**Gallus gallus SAE1 (SUMO1 activating enzyme subunit 1)**

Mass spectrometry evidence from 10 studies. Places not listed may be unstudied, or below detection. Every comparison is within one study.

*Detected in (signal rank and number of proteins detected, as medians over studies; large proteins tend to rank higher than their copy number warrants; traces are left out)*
- chondrogenic micromass culture — no. 420 of 5900 (1 study)
- bursa of Fabricius (Gallus gallus with Reticuloendotheliosis virus) — no. 550 of 5600 (1 study)
- brain — no. 830 of 6300 (1 study)
- DT40 cells — no. 870 of 5100 (2 studies, 720 to 1000)
- midbrain — no. 1000 of 5800 (1 study)
- embryonic fibroblasts — no. 890 of 2300 (1 study)
- skeletal muscle — no. 640 of 1000 (1 study)
- liver — no. 1500 of 5300 (1 study)

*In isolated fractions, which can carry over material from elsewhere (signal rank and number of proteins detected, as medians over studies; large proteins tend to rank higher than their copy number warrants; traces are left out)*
- DT40 cells, chromatin — no. 650 of 4200 (1 study)

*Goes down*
- day 15 vs day 1 of chondrogenic culture [chondrogenic micromass cultures from chicken embryonic limb bud chondroprogenitor cells]: 1.8x (n=3)

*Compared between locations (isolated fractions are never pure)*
- migrasomes (collagen) vs cell body [Gallus gallus embryo cells]: 1.8x lower (n=3)
- migrasomes (trypsin) vs cell body [Gallus gallus embryo cells]: 2x lower (n=2)